# Arabidopsis thaliana AT2S3 (2S seed storage protein 3)

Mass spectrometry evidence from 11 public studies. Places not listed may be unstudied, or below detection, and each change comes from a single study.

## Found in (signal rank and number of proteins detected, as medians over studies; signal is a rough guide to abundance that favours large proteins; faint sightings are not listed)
seed; no. 4 of 1400 (3 studies, 2 to 14)
dry seed; no. 16 of 2800 (1 study)
whole plant; no. 2500 of 5500 (2 studies, 670 to 4300)

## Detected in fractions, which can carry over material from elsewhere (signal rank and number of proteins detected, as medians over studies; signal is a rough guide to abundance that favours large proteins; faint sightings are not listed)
seed, polysomes; no. 19 of 5300 (1 study)
seed, heat-stable proteome; no. 12 of 250 (1 study)
seed, monosomes; no. 100 of 6300 (1 study)
germinating seed, heat-stable proteome; no. 32 of 490 (1 study)

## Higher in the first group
Cvi-0 vs Col-0, imbibed seeds, monosomal fraction [seeds of Arabidopsis thaliana accession Cvi-0 vs seeds of Arabidopsis thaliana accession Col-0]: 2.1× (n=3)
Cvi-0 vs Col-0, imbibed seeds, polysomal fraction [seeds of Arabidopsis thaliana accession Cvi-0 vs seeds of Arabidopsis thaliana accession Col-0]: 2.9× (n=3)
rof1 rof2 double mutant vs wild type, both at 22 °C [rof1 rof2 double mutant Arabidopsis thaliana seedlings vs wild-type Arabidopsis thaliana seedlings]: 3.9× (n=3)
rof1 rof2 double mutant vs wild type, both after heat acclimation at 37 °C [rof1 rof2 double mutant Arabidopsis thaliana seedlings vs wild-type Arabidopsis thaliana seedlings]: 4.4× (n=3)

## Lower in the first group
48 h vs 26 h after imbibition [seeds of Arabidopsis thaliana Col-0]: 2.2× (n=3)
72 h vs 48 h after imbibition [seeds of Arabidopsis thaliana Col-0]: 4.2× (n=3)
heterozygous uS10c deletion vs wild type [3-day-old Arabidopsis thaliana seedlings]: 2.9× (n=3)
nitrogen starvation vs control with nitrogen, in atg7 knockout [Arabidopsis thaliana plants]: 4.8× (n=4)

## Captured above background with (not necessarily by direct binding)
GFP-AGO1 pull-down vs Col-0 (no GFP) control pull-down, both after 1 h at 37°C [anti-GFP pull-downs from Arabidopsis thaliana seedlings]: 6.8× (n=4)